== Mrps10 Small ribosomal subunit protein uS10m, Mus musculus [Q80ZK0] ==

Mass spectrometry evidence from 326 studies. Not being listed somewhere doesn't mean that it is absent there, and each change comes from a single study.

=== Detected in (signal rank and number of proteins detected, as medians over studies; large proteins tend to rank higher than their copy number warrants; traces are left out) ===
orthotopic ovarian tumor | rank 300 of 930 (1 study)
hematopoietic progenitor cells | rank 1100 of 6600 (1 study)
CGR8 cells | rank 1100 of 6000 (1 study)
hepatoma cells | rank 1600 of 8600 (1 study)
kidney tubules | rank 1400 of 6100 (2 studies)
adipose tissue | rank 1500 of 6500 (1 study)
Neuro-2a cells | rank 1700 of 7200 (2 studies, 1300 to 2000)
MEF cells | rank 1500 of 5100 (1 study)
pluripotent stem cells | rank 1800 of 7000 (1 study)
mIMCD3 cells | rank 1600 of 5400 (1 study)
hepatocytes | rank 2000 of 6600 (3 studies, 1000 to 2600)
cardiomyocytes | rank 1900 of 5800 (2 studies, 1600 to 2200)
left ventricle | rank 1800 of 4900 (3 studies, 1700 to 2000)
skeletal muscle fibers | rank 1100 of 1800 (1 study)
brown adipose tissue | rank 1900 of 5000 (8 studies, middle half 1500 to 2100)
ovary | rank 2200 of 6900 (2 studies, 2200 to 2300)
intestinal organoids | rank 2000 of 5300 (2 studies, 1600 to 2400)
E0771 cells | rank 2200 of 6000 (1 study)
small intestine | rank 2200 of 6000 (2 studies, 1700 to 2700)
right ventricle | rank 2000 of 4900 (3 studies, 1700 to 2200)
Hoxb8 progenitor cells | rank 2000 of 4800 (1 study)
heart | rank 2000 of 4600 (17 studies, middle half 1900 to 2500)
iKras PDAC cells | rank 2100 of 5100 (1 study)
heart left ventricle | rank 1800 of 3500 (2 studies, 1700 to 1900)
small intestine epithelium | rank 2000 of 4200 (2 studies, 1600 to 2400)
BV-2 cells | rank 2400 of 6200 (3 studies, 1800 to 3300)
C2C12 myotubes | rank 2200 of 5300 (2 studies, 1700 to 2800)
cultured hippocampal neurons | rank 2100 of 4400 (1 study)
B16 cells | rank 2300 of 5600 (1 study)
J774A.1 cells | rank 2500 of 5900 (1 study)
C2C12 cells | rank 2700 of 7200 (1 study)
soleus muscle | rank 2200 of 4900 (4 studies, 1300 to 3600)
lymph node T cells | rank 2700 of 7000 (1 study)
lung adenocarcinoma cells | rank 2400 of 5500 (1 study)
IMG microglial cells | rank 2900 of 7700 (2 studies, 2400 to 3300)
cortical neurons | rank 2500 of 6000 (5 studies, 2300 to 3800)
CD8+ T cells | rank 2700 of 6800 (8 studies, middle half 2400 to 3000)
mixed forebrain culture | rank 1900 of 3300 (1 study)
pancreatic epithelial cells | rank 2400 of 5400 (1 study)
neural stem cells | rank 2600 of 6200 (2 studies, 2300 to 3000)
kidney | rank 2600 of 5800 (16 studies, middle half 2400 to 3000)
tenocytes | rank 2700 of 6200 (1 study)
Hepa 1-6 cells | rank 2700 of 6100 (2 studies, 2000 to 3400)
primary hepatocytes | rank 2400 of 4900 (2 studies)
preCFU-E bone marrow progenitors | rank 2300 of 4400 (1 study)
KP-1 cells | rank 2100 of 3600 (1 study)
pre-B cells | rank 1900 of 3100 (1 study)
blood progenitor cells | rank 3200 of 8300 (1 study)
spinal cord stem cell cultures | rank 2500 of 4900 (1 study)
liver | rank 2600 of 5400 (50 studies, middle half 2100 to 3100)
colon epithelium (Mus musculus with Citrobacter rodentium) | rank 2800 of 6300 (1 study)
activated splenocytes | rank 2500 of 5000 (1 study)
embryonic stem cells | rank 2500 of 5000 (24 studies, middle half 1800 to 2800)
small cell lung cancer cells | rank 2700 of 5700 (1 study)
LLC cells | rank 2600 of 5500 (1 study)
pancreatic cancer cells | rank 3000 of 7100 (1 study)
cultured microglia | rank 3000 of 7000 (1 study)
primary neurons | rank 3500 of 9200 (1 study)
LM3 cells | rank 2700 of 5800 (1 study)
Ba/F3 cells | rank 2600 of 5300 (2 studies, 2300 to 3000)
primary myoblasts | rank 2600 of 5000 (2 studies, 2200 to 3000)
γδT17 cells | rank 2900 of 6100 (1 study)
cardiac outflow tract | rank 2900 of 6200 (1 study)
leukemia stem cells | rank 2900 of 6100 (2 studies, 2500 to 3400)
cerebellum | rank 2800 of 5700 (2 studies, 2800 to 2900)
ML-1 cells | rank 3100 of 7000 (1 study)
muscle-tendon junction | rank 2200 of 3400 (1 study)
immortalized bone marrow-derived macrophages | rank 2800 of 5400 (2 studies, 2700 to 2800)
B16-F10 cells | rank 3200 of 7400 (1 study)
pancreatic cancer organoids | rank 2700 of 5100 (1 study)
AML12 cells | rank 2400 of 4100 (3 studies, 1800 to 2600)
bone marrow-derived macrophages | rank 3100 of 6400 (4 studies, 2600 to 5100)
NIH-3T3 cells | rank 2900 of 5700 (5 studies, 1300 to 3800)
right atrium | rank 2900 of 5500 (2 studies, 2400 to 3400)
embryonic fibroblasts | rank 3100 of 6400 (17 studies, middle half 2200 to 3400)
Paneth cells (Mus musculus with Salmonella enterica) | rank 2700 of 4600 (1 study)
forebrain excitatory neurons | rank 2700 of 4700 (1 study)
paw skin | rank 3300 of 6900 (2 studies, 3200 to 3300)
T cells | rank 3100 of 6100 (3 studies, 2600 to 4000)
RAW264.7 cells | rank 2900 of 5300 (3 studies, 2500 to 3200)
blastocyst | rank 2600 of 4200 (1 study)
cortical cultures (Mus musculus with Human alphaherpesvirus 1) | rank 2600 of 4100 (1 study)
colon | rank 3800 of 8800 (3 studies, 3700 to 4400)
Paneth cells | rank 2800 of 4600 (1 study)
muscle stem cells | rank 3400 of 6900 (1 study)
KPK cells | rank 2500 of 3700 (1 study)
skeletal muscle | rank 2500 of 3700 (3 studies, 2200 to 3600)
diaphragm | rank 3200 of 6100 (1 study)
gonadal white adipocytes | rank 3600 of 7600 (1 study)
Th2 cells | rank 3500 of 7200 (1 study)
dorsal root ganglion | rank 3700 of 7900 (3 studies, 1900 to 5400)
jejunum | rank 3400 of 6700 (2 studies, 2500 to 4300)
immortalized macrophages | rank 2900 of 4900 (1 study)
left atrium | rank 3100 of 5500 (1 study)
neuroblastoma tumor | rank 3900 of 8200 (2 studies, 3200 to 4500)
cortical cultures | rank 2800 of 4200 (1 study)
BMA3.1A7 cells | rank 3200 of 5500 (1 study)
CD4+ T cells | rank 3500 of 6600 (6 studies, 2100 to 4600)
gastric epithelial cells | rank 2800 of 4400 (1 study)
Hoxb8-derived neutrophils | rank 2700 of 3900 (1 study)
MutuDC cells | rank 3500 of 6400 (1 study)
colon epithelial cells | rank 3600 of 6800 (3 studies, 2700 to 4000)
AML cells | rank 3300 of 5600 (1 study)
liver sinusoidal endothelial cells | rank 3600 of 6500 (1 study)
thalamus | rank 4200 of 8800 (1 study)
proximal colon | rank 3500 of 5900 (1 study)
hippocampus | rank 3700 of 6600 (7 studies, 2600 to 4800)
intestinal epithelial cells | rank 3900 of 7300 (1 study)
epididymal white adipose tissue | rank 3600 of 6100 (2 studies, 2500 to 4700)
large intestine | rank 4000 of 7300 (1 study)
spermatogonia | rank 4000 of 7300 (1 study)
brain | rank 3900 of 6800 (12 studies, middle half 3100 to 4500)
distal colon | rank 3600 of 6000 (1 study)
astrocytes | rank 3700 of 6200 (1 study)
striatum | rank 4200 of 7800 (3 studies, 3200 to 5900)
ileum | rank 3700 of 6100 (1 study)
spleen | rank 4400 of 8300 (3 studies, 4300 to 5000)
subcutaneous adipose tissue | rank 4500 of 8700 (1 study)
fibroblasts | rank 3900 of 6400 (2 studies, 2700 to 5100)
pancreas | rank 4200 of 7400 (2 studies, 4000 to 4400)
cancer-associated fibroblasts | rank 3600 of 5500 (1 study)
microglia | rank 4600 of 8500 (2 studies, 4300 to 4900)
cerebral cortex | rank 4200 of 7000 (5 studies, 2400 to 4400)
visceral adipose tissue | rank 4700 of 8700 (1 study)
intestine | rank 4100 of 6200 (2 studies, 3000 to 5100)
N9 microglia | rank 4100 of 6300 (1 study)
cytotoxic T cells | rank 4300 of 6800 (3 studies, 3900 to 4700)
peritoneal macrophages | rank 4300 of 6800 (1 study)
hypothalamus | rank 4400 of 7100 (2 studies, 4000 to 4800)
spermatocytes | rank 4400 of 7000 (1 study)
NSC-34 cells | rank 4300 of 6300 (1 study)
splenic red pulp macrophages | rank 4400 of 6400 (1 study)
glomeruli | rank 5500 of 9700 (1 study)
testis | rank 5200 of 8400 (3 studies, 4500 to 5800)
posterior presomitic mesoderm | rank 4900 of 7400 (1 study)
anterior presomitic mesoderm | rank 4900 of 7500 (1 study)
B cells | rank 4900 of 7500 (1 study)
stomach | rank 4900 of 7400 (2 studies, 4700 to 5000)
somites | rank 4900 of 7500 (1 study)
lung | rank 5600 of 9700 (1 study)
hippocampal neurons | rank 5100 of 8000 (1 study)
kidney glomerulus | rank 5500 of 8800 (1 study)
mammary xenograft tumor (Homo sapiens with Mus musculus) | rank 5400 of 8300 (1 study)
forebrain | rank 5200 of 7600 (1 study)
spinal cord macrophages | rank 5500 of 8400 (1 study)
MIN6 cells | rank 5600 of 8300 (1 study)

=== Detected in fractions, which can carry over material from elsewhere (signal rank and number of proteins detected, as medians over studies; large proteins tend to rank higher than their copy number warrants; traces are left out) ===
heart, membranes | rank 400 of 2700 (1 study)
mesothelial cells, membranes | rank 680 of 6000 (1 study)
heart, mitochondria | rank 700 of 3000 (1 study)
small intestinal epithelial cells, membranes | rank 1100 of 6400 (1 study)
hepatic stellate cells, membranes | rank 900 of 3900 (1 study)
brown adipocytes, mitochondria | rank 870 of 3200 (1 study)
brown adipose tissue, mitochondria | rank 1300 of 4300 (1 study)
embryonic stem cells, nucleus | rank 2000 of 6700 (1 study)

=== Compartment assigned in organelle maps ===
mitochondrion | cortical neurons, E14TG2a cells

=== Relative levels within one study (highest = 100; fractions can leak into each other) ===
left ventricle 100, right ventricle 98, left atrium 32, right atrium 26
BV-2 cells 100, cultured microglia 40, microglia 1
kidney 100, liver 86, brain 55
heart 100, liver 88, kidney 87, small intestine 79, down to spleen 25
dorsal spinal cord 100, paw skin 87, dorsal root ganglion 76, sciatic nerve 46
fractions of 4T1 cells: motile vesicles 100, blebbisomes 77, 2800 g pellet 12, large extracellular vesicles 6

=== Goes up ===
LPS + IL-4 stimulation vs naive [primary B cells from mouse lymph nodes, activated in culture]: 3.9-fold (n=3)
activated vs naive [primary B cells from mouse lymph nodes]: 3.5-fold (n=3)
LPS and IL-4 (24 h) vs naive [CD19+ B cells sorted from lymph nodes of adult C57BL/6 mice]: 2.4-fold (n=3)
anti-CD40 (40 h) vs naive [B cells purified from lymph nodes of adult C57BL/6 mice]: 2.9-fold (n=3)
anti-CD40 + IL-4 (40 h) vs naive [B cells purified from lymph nodes of adult C57BL/6 mice]: 2.8-fold (n=3)
anti-IgM (40 h) vs naive [B cells purified from lymph nodes of adult C57BL/6 mice]: 3.4-fold (n=3)
anti-IgM + anti-CD40 (40 h) vs naive [B cells purified from lymph nodes of adult C57BL/6 mice]: 3.6-fold (n=3); this study has 2 more such comparisons
blastocyst vs full-grown oocyte [blastocysts from C57BL/6J female x PWK/PhJ male mice, cultured in vitro from 8-cell embryos vs full-grown oocytes of C57BL/6J female mice]: quantified only in Blastocyst (n=2)
CD3/CD28 stimulation for 48 h vs not stimulated, Foxk1 knockout [CD8+ T cells from wild-type mice]: 1.6-fold (n=4)
Lonp1 siRNA knockdown (48 h) vs non-targeting siRNA [immortalized mouse embryonic fibroblasts]: 2.5-fold (n=3)
Clpp knockout plus Lonp1 knockdown vs control [immortalized mouse embryonic fibroblasts]: 2-fold (n=3)
Lonp1 siRNA knockdown vs non-targeting siRNA, both in Clpp knockout cells [immortalized mouse embryonic fibroblasts]: 1.5-fold (n=3)
Mterf4 knockout vs control [Percoll-purified mitochondria from hearts of mice]: 2.7-fold (n=4)
Lrpprc knockout vs control [Percoll-purified mitochondria from hearts of mice]: 3-fold (n=3)
Lrpprc knockout vs control at 7 weeks of age [Percoll-purified mitochondria from hearts of mice]: 1.8-fold (n=4)
cardiomyocyte Rhot1/2 knockout vs control, at 4 weeks of age [left ventricular heart tissue of mice with cardiomyocyte-selective Rhot1/2 deletion or controls]: 1.7-fold (n=6)
CMTR1 conditional knockout (Emx1-Cre) vs wild type [hippocampus of 10-week-old male mice]: 1.4-fold (n=4)
AML1-ETO-driven vs MLL-AF9-driven leukemia [leukemia stem cell-enriched GFP+Kit+ bone marrow cells from mice transplanted with LSK cells transduced with an oncogene]: 2.2-fold (n=4)
liver-specific Lonp1 knockout vs wild type [liver of mice]: 3.8-fold (n=3)
24 h 2D culture of primary hepatocytes vs whole liver [primary hepatocytes isolated from liver of adult male C57BL/6NTac mice and 2D-cultured vs liver of adult male C57BL/6NTac mice]: 2.6-fold (n=8)
p300/CBP double knockout (day 5) vs wild type [tibialis anterior skeletal muscle of adult mice]: 1.3-fold (n=3)
cold (5 °C) vs thermoneutral (30 °C), 3 weeks [subcutaneous white adipose tissue of male C57BL/6J mice]: 2.6-fold (n=5)

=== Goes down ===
cold (6 °C) for 7 days vs thermoneutrality (30 °C) [crude mitochondrial fraction from brown adipose tissue of adult mice]: quantified only in thermoneutral (n=3)
Usp30 knockout vs wild type, IL-2 maintained [in vitro activated cytotoxic T lymphocytes from mouse, maintained in IL-2]: 3.1-fold (n=4)
Usp30 knockout vs wild type, both restimulated with anti-CD3 for 4.5 h [in vitro activated cytotoxic T lymphocytes from mouse, maintained in IL-2]: 3-fold (n=4)
Usp30 knockout vs wild type, both restimulated with anti-CD3 for 4.5 h plus cycloheximide [in vitro activated cytotoxic T lymphocytes from mouse, maintained in IL-2]: 6.2-fold (n=4)
Ssbp1 knockout vs control [ultrapure mitochondria isolated from hearts of 17-week-old mice]: 1.5-fold (n=5)
AAV wild-type Rbm20 vs PBS, in wild-type mice [hearts of mice]: 1.3-fold (n=4)
Pam3CSK4 priming then transfected Kdo2-lipid A vs untreated [immortalized bone-marrow-derived macrophages from mice]: 4.8-fold (n=3)
IMT vs vehicle, both on a chow diet [liver tissue of adult male C57BL/6N mice on a chow diet]: 1.7-fold (n=3)
IMT vs vehicle, both on a high-fat diet [liver tissue of adult male C57BL/6N mice on a high-fat diet]: 1.9-fold (n=3)
IMT vs vehicle, both on a chow diet [ultrapure mitochondria isolated from liver of adult male C57BL/6N mice on a chow diet]: 3.2-fold (n=3)
IMT vs vehicle, both on a high-fat diet [ultrapure mitochondria isolated from liver of adult male C57BL/6N mice on a high-fat diet]: 4.8-fold (n=3)
hepatocyte-specific Atg7 knockout vs control [cytoplasmic fraction of livers from 3-month-old C57BL/6 mice]: 1.6-fold
Pkp2 conditional knockout vs control [right ventricle of mice]: 1.4-fold (n=5)
CAG-TFAM overexpression vs control [skeletal muscle of C57BL/6N mice]: 4.6-fold (n=4)

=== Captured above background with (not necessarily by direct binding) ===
BIN1 isoform 1-TurboID vs cytosolic TurboID proximity labeling [streptavidin pull-downs of TurboID-biotinylated proteins from hippocampus-cortex of adult C57BL/6J mice expressing TurboID in neurons after 5 days of biotin in drinking water]: 3.1-fold (n=9)
BIN1 isoform 1-TurboID vs cytosolic TurboID proximity labeling [streptavidin pull-downs of TurboID-biotinylated proteins from mouse N2a neuroblastoma cells stably expressing TurboID, labelled with 50 µM biotin for 30 min]: 4.8-fold (n=3)
TurboID-TTP pull-down vs TurboID alone, both after LPS for 4 h [streptavidin pull-downs of biotinylated proteins from mouse RAW264.7 macrophage cells expressing TurboID]: 2.4-fold (n=3)

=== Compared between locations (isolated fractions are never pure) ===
MoVes vs small EVs [extracellular vesicles from mouse 4T1 breast cancer cells]: quantified only in MoVes (n=3)
MoVes vs large EVs [extracellular vesicles from mouse 4T1 breast cancer cells]: 16-fold higher (n=3)
kidney vs brain [Mus musculus]: 1.8-fold higher (n=2)
left atrium vs left ventricle [heart tissue of mice]: 2.8-fold lower (n=3)
liver vs brain [Mus musculus]: 1.5-fold higher (n=2)
lung vs liver, ZT7 [Mus musculus nuclear extract]: 2-fold lower (n=3)
preCFU-E vs preMegE, both wild type [Mus musculus]: 2.5-fold higher (n=3)
right atrium vs right ventricle [heart tissue of mice]: 3.5-fold lower (n=3)